## FBXW9 – F-box/WD repeat-containing protein 9, Homo sapiens

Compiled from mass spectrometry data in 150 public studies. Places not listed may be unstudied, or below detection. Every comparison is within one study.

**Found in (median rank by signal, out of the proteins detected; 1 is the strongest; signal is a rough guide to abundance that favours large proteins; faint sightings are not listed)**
- germinal vesicle oocytes [#1100 of 6000 (1 study)]
- sperm [#1400 of 5000 (4 studies, 1200 to 2500)]
- nasal epithelium ALI culture [#1400 of 4300 (1 study)]
- nasal epithelium ALI culture (Homo sapiens with Severe acute respiratory syndrome coronavirus 2) [#1400 of 4300 (1 study)]
- umbilical vein endothelial cells [#1800 of 6500 (1 study)]
- 2-cell embryo [#1900 of 6100 (1 study)]
- brain organoids (Homo sapiens with Oropouche virus) [#2000 of 5200 (1 study)]
- oocytes [#1300 of 1900 (1 study)]
- iPSC-derived cortical neurons [#2000 of 4600 (1 study)]
- bronchial epithelial cells [#1900 of 3700 (1 study)]
- jejunal enteroids [#2600 of 6700 (1 study)]
- cortical organoids [#2400 of 4800 (3 studies, 1700 to 2500)]
- prostate cancer organoids [#2900 of 7100 (1 study)]
- cerebral organoids [#3000 of 7200 (4 studies, 1500 to 3700)]
- iPSC-derived retinal pigment epithelium [#3300 of 7600 (1 study)]
- cultured adipocytes [#3000 of 6000 (1 study)]
- A375 cells [#3500 of 8000 (5 studies, 2600 to 6100)]
- cultured breast cell line [#3300 of 6900 (1 study)]
- differentiated neurons [#2200 of 3200 (1 study)]
- cultured cancer cells [#3600 of 8300 (1 study)]
- K562 cells [#3600 of 8100 (5 studies, 1600 to 5600)]
- PANC-1 cells [#3800 of 8400 (1 study)]
- Kasumi-1 cells [#3200 of 5900 (1 study)]
- Caco-2 cells [#3000 of 5200 (1 study)]
- H460 cells [#3400 of 6500 (1 study)]
- trophectoderm-like cells [#4000 of 8600 (1 study)]
- LGG275 astrocytoma cells [#3100 of 5300 (1 study)]
- OCI-AML5 cells [#3300 of 5900 (1 study)]
- OVSAHO cells [#3100 of 5000 (1 study)]
- Flp-In 293 cells [#3800 of 7700 (1 study)]
- ME-1 cells [#3300 of 5800 (1 study)]
- 22Rv1 cells [#3800 of 7300 (1 study)]
- testis [#3400 of 5700 (1 study)]
- induced neurons [#4100 of 8000 (2 studies, 3600 to 4600)]
- MFM223 and MDA-MB-231 cells [#3900 of 6900 (1 study)]
- iPSC-derived neurons [#4200 of 8100 (3 studies, 3100 to 5600)]
- MAST109 cells [#4400 of 8700 (1 study)]
- prefrontal cortex [#4300 of 8500 (1 study)]
- JeKo-1 cells [#3600 of 5500 (1 study)]
- choroid plexus organoids [#3800 of 6300 (1 study)]
- NCI-H660 cells [#4600 of 9500 (1 study)]
- MCF-7 cells [#4300 of 8000 (4 studies, 2600 to 5100)]
- HEK293 Flp-In cells [#4400 of 8400 (1 study)]
- white matter [#4000 of 6900 (1 study)]
- SH-SY5Y cells [#4500 of 8700 (7 studies, 4400 to 6000)]
- KCNR cells [#4500 of 8700 (1 study)]
- A375R cells [#3700 of 5600 (1 study)]
- MV4-11 cells [#4100 of 7000 (4 studies, 3900 to 5800)]
- PC-3 cells [#4700 of 9000 (1 study)]
- T47D cells [#3800 of 5900 (1 study)]
- KM12SM cells [#4000 of 6700 (1 study)]
- PSN1 cells [#4700 of 8900 (1 study)]
- HL-60 cells [#3700 of 5500 (2 studies, 3400 to 3900)]
- jejunal mucosa [#4000 of 6400 (1 study)]
- NB4 cells [#3800 of 6000 (1 study)]
- patient-derived tumoroids [#4100 of 6600 (1 study)]
- EOL-1 cells [#3800 of 5900 (1 study)]
- Jurkat cells [#4400 of 7600 (6 studies, 3800 to 5300)]
- HAP1 cells [#4400 of 7600 (5 studies, 4100 to 5800)]
- MEG-01 cells [#4400 of 7300 (2 studies, 3900 to 4800)]
- iPSC-derived neuronal cells [#4500 of 7600 (1 study)]
- 1321N1 cells [#5400 of 11000 (1 study)]
- LS180 cells [#5400 of 11000 (1 study)]
- iPSC-derived astrocytes (Homo sapiens with JC polyomavirus) [#4500 of 7600 (1 study)]
- skin organoid epidermis [#4400 of 7100 (1 study)]
- KG-1 cells [#4100 of 6000 (1 study)]
- PLB-985 cells [#4000 of 5900 (1 study)]
- osteosarcoma cells [#4500 of 7100 (1 study)]
- LNCaP cells [#5000 of 8800 (1 study)]
- enteroids [#4300 of 6300 (1 study)]
- MM.1S cells [#4900 of 8300 (1 study)]
- differentiated neural progenitor cells [#4100 of 5900 (1 study)]
- MDA-MB-468 cells [#5600 of 11000 (1 study)]
- Mast97 cells [#5100 of 8700 (1 study)]
- tumor [#4300 of 6200 (1 study)]
- osteoblasts [#4600 of 7100 (1 study)]
- D283 Med cells [#5400 of 9600 (1 study)]
- giant cell tumor of bone cells [#4600 of 7000 (1 study)]
- HCT116 cells [#5500 of 9700 (2 studies, 4900 to 6100)]
- HEK293T cells [#5200 of 8600 (5 studies, 4500 to 5900)]
- mobilized peripheral blood CD34+ cells [#5100 of 8300 (1 study)]
- HEK293 cells [#5100 of 8200 (8 studies, middle half 4800 to 5400)]
- NCI-H1975 cells [#5000 of 7900 (1 study)]
- HUVEC [#5300 of 8900 (2 studies, 5200 to 5300)]
- hippocampal graft (Homo sapiens with Mus musculus) [#4900 of 7600 (1 study)]
- iPSC-derived cardiomyocytes [#5900 of 11000 (1 study)]
- cholangiocytes [#4900 of 7500 (1 study)]
- prostate cancer cells [#5200 of 8400 (2 studies, 3900 to 6400)]
- bone marrow mesenchymal stem cells [#4800 of 7100 (1 study)]
- KM12C cells [#4700 of 6800 (1 study)]
- mesenchymal stem cells [#5000 of 7500 (1 study)]
- Flp-In T-REx 293 cells [#5300 of 8300 (1 study)]
- iPSC-derived dopaminergic neurons [#5500 of 8800 (1 study)]
- Merkel cell carcinoma xenograft tumor (Homo sapiens with Mus musculus) [#6100 of 11000 (1 study)]
- induced pluripotent stem cells [#5500 of 8800 (2 studies, 5100 to 6000)]
- SW1463 cells [#5500 of 8600 (1 study)]
- HT-29 cells [#5800 of 9400 (2 studies, 5400 to 6100)]
- T-REx-293 cells [#5600 of 8900 (1 study)]
- iPSC-derived neural cells [#5500 of 8300 (1 study)]
- A549 cells [#5400 of 7900 (3 studies, 4300 to 5700)]
- kidney tubular epithelial cells [#5800 of 9200 (1 study)]
- cardiac endothelial cells [#5800 of 8400 (1 study)]
- COR-L24 cells [#5800 of 8500 (1 study)]
- lung endothelial cells [#5900 of 8500 (1 study)]
- lentoid bodies [#6000 of 8700 (1 study)]
- aortic endothelial cells [#5900 of 8600 (1 study)]
- lymphoma cell lines [#6100 of 9100 (1 study)]
- kidney endothelial cells [#5900 of 8500 (1 study)]
- brain endothelial cells [#5900 of 8500 (1 study)]
- Huh7 cells [#6800 of 11000 (1 study)]
- SK-MEL-28 cells [#6800 of 11000 (1 study)]

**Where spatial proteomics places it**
- cytosol [HEK293 cells, SGBS preadipocytes, iPSC-CMs]
- cytosol, including cytoskeleton [U251 cells]

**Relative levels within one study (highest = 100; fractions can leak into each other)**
- T47D cells 100, MDA-MB-157 cells 99, CAL-51 cells 79, HCC1419 cells 78, down to BT-20 cells 55
- A375 cells 100, RPMI-7951 cells 36, SK-MEL-3 cells 13, SK-MEL-1 cells 11, down to G-361 cells 7
- MOLT-14 cells 100, MOLT-3 cells 91, MN-60 cells 86, A3 cells 86, down to KARPAS-45 cells 46

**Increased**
- cortical organoids (IDMA medium) vs undifferentiated iPSCs, in 10-week cortical organoids differentiated from human induced pluripotent stem cells vs human induced pluripotent stem cells (UCLiOO017-A-1 line): quantified only in IDMA organoid (n=3)
- cortical organoids (BrainPhys medium) vs undifferentiated iPSCs, in 10-week cortical organoids differentiated from human induced pluripotent stem cells vs human induced pluripotent stem cells (UCLiOO017-A-1 line): quantified only in BrainPhys organoid (n=3)
- Torin vs DMSO, in cultured human cells (FamC set): 1.3-fold (n=4)
- 14 days of differentiation (PBS) vs undifferentiated, in human neural stem cells differentiated in culture for 14 days vs human neural stem cells in culture: 2.4-fold (n=3)
- 30 days of differentiation vs undifferentiated stem cells, in human neocortex-derived neuroepithelial stem cell cultures: 6.7-fold (n=3)
- 60 days of differentiation vs undifferentiated stem cells, in human neocortex-derived neuroepithelial stem cell cultures: 5.9-fold (n=3)
- 90 days of differentiation vs undifferentiated stem cells, in human neocortex-derived neuroepithelial stem cell cultures: 5.8-fold (n=3)
- 120 days of differentiation vs undifferentiated stem cells, in human neocortex-derived neuroepithelial stem cell cultures: 9.6-fold (n=2)
- embryoid body differentiation vs undifferentiated stem cells, in embryoid bodies differentiated from human H9 embryonic stem cells vs human H9 embryonic stem cells: 1.4-fold (n=3)
- miR-34a vs negative control siRNA, in human HEK293T cells: 1.5-fold (n=5)
- abasic-modified miR-34a vs negative control siRNA, in human HEK293T cells: 1.4-fold (n=5)
- serum starvation (0.01% FBS, 1 day) vs complete medium, in proliferative early-passage human IMR90 lung fibroblasts: 1.8-fold (n=3)
- Ngn2-induced neurons (18 days) vs hiPSCs, in human hiPSC-derived Ngn2-induced neurons vs human hiPSCs: 5.8-fold (n=2)
- day 8 vs day 0 of neuronal differentiation, in H9 human embryonic stem cells differentiating into induced neurons by NGN2 induction: 1.5-fold (n=2)
- day 10 vs day 0 of neuronal differentiation, in H9 human embryonic stem cells differentiating into induced neurons by NGN2 induction: 1.5-fold (n=2)
- day 12 vs day 0 of neuronal differentiation, in H9 human embryonic stem cells differentiating into induced neurons by NGN2 induction: 1.4-fold (n=2)
- day 7 of neuronal induction vs undifferentiated iPSCs, in human iPSC-derived cells carrying doxycycline-inducible NGN2, cultured feeder-free: 1.7-fold (n=3)
- day 14 of neuronal induction vs undifferentiated iPSCs, in human iPSC-derived cells carrying doxycycline-inducible NGN2, cultured feeder-free: 2.2-fold (n=3)
- day 17 of differentiation vs day 0, in human induced pluripotent stem cells differentiated into keratinocytes in culture: 1.9-fold (n=5)
- day 28 of neuronal differentiation vs undifferentiated iPSCs, in human KOLF2.1J iPSCs differentiated into neurons in culture: 1.6-fold (n=5)
- chronic BRAF-inhibitor resistant vs parental, both DMSO-treated, in human K029A melanoma cells: 2-fold (n=3)
- imatinib-resistant ImR vs parental K562, both drug-free, in human K562 chronic myeloid leukemia cells and their imatinib-resistant derivative ImR: 1.5-fold (n=4)
- differentiation day 2 (48 h) vs proliferating myoblasts (day -1), in immortalized human KM155C25 skeletal muscle satellite cells: 1.3-fold (n=3)
- differentiation day 3 (72 h) vs proliferating myoblasts (day -1), in immortalized human KM155C25 skeletal muscle satellite cells: 1.4-fold (n=3)
- differentiation day 4 (96 h) vs proliferating myoblasts (day -1), in immortalized human KM155C25 skeletal muscle satellite cells: 1.6-fold (n=3)
- long-term estrogen-deprived (LTED) cells in their own estrogen-free medium vs parental cells in normal medium, in human MCF7 breast cancer cells: 1.6-fold (n=3)
- tamoxifen-resistant (TAMR) cells with 4-hydroxytamoxifen vs parental cells in normal medium, in human MCF7 breast cancer cells: 1.7-fold (n=3)
- day 3 vs day 0 of neuronal induction, 2D culture, in human ReNcell neural stem cells differentiated into neurons: 1.6-fold (n=2)
- day 8 vs day 0 of neuronal induction, 2D culture, in human ReNcell neural stem cells differentiated into neurons: 2.5-fold (n=2)
- day 18 vs day 0 of neuronal induction, 2D culture, in human ReNcell neural stem cells differentiated into neurons: 2-fold (n=2)
- day 3 vs day 0 of neuronal induction, 3D culture, in human ReNcell neural stem cells differentiated into neurons: 1.4-fold (n=2)
- differentiation for 10 days vs undifferentiated, wild type, in human SH-SY5Y neuroblastoma cells: 2.4-fold (n=3)

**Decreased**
- CR-1-31-B (10 nM, 36 h) vs DMSO, in human A375 melanoma cells: 2-fold (n=4)
- BRAF-inhibitor-resistant A375R vs parental A375, both DMSO-treated, in BRAF-inhibitor-resistant human A375R melanoma cells selected with PLX4032 vs human A375 melanoma cells: 1.6-fold (n=4)
- STIL vs FOXJ1-negative epithelium, in laser-microdissected epithelial cells from human fallopian tube lesions and high-grade serous carcinoma: 1.6-fold (n=8)
- MLN4924 (2 µM, 24 h) vs DMSO, in human HEK293T cells: 1.8-fold (n=3)
- chronic heat stress 39 °C for 4 days vs 37 °C, wild type, in human HEK293T cells: 1.7-fold (n=3)
- venetoclax-azacitidine resistant subline vs parental, in human HL-60 acute myeloid leukemia cells: 1.8-fold (n=4)
- basal-out suspension culture vs Matrigel culture, both in differentiation medium for 6 days, in human jejunal enteroids derived from adult stem cells: 1.5-fold (n=4)
- apical-out suspension culture vs Matrigel culture, both in differentiation medium for 6 days, in human jejunal enteroids derived from adult stem cells: 2.2-fold (n=4)
- 48 h after enzymatic dissociation vs undissociated monolayer, in human induced pluripotent stem cell-derived retinal pigment epithelium monolayers: 1.4-fold (n=3)

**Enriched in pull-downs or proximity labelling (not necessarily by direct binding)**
- HA-Ub-PA probe pull-down vs no-probe control, in anti-HA pull-downs from human SH-SY5Y neuroblastoma cell lysates: 2.4-fold (n=2)

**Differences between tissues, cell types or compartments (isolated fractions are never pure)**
- nucleus vs cytosol, resting cells, in Homo sapiens CD4+ T cells: 3.5-fold lower (n=3)
- membrane/organelle fraction vs cytosol, resting cells, in Homo sapiens CD4+ T cells: 2-fold lower (n=3)
- FOXJ1-positive vs FOXJ1-negative epithelium, in laser-microdissected epithelial cells from human fallopian tube lesions and high-grade serous carcinoma: 2.1-fold higher (n=25)

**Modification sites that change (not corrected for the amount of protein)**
- S18 phosphorylation (Q5XUX1): MRTX1257 (24 h) vs DMSO, in human NCI-H358 lung cancer cells: 1.3-fold higher (n=4)
- S59 phosphorylation (Q5XUX1): 10% serum (10 min) vs untreated, in human cardiac myocytes (HCM) in culture: 1.7-fold higher (n=4)
- S59 phosphorylation (Q5XUX1): Salmonella infection (30 min) vs uninfected, in human HCT116 cells: 1.6-fold higher (n=3)
- S59 phosphorylation (Q5XUX1): Salmonella infection for 2 h vs 30 min, in human HCT116 cells: 1.6-fold lower (n=3)
- T13 phosphorylation (Q5XUX1): DYRK1B-SFB overexpression (doxycycline, 36 h) vs DYRK1B control line, in human RPE1 epithelial cells: 1.5-fold higher (n=2)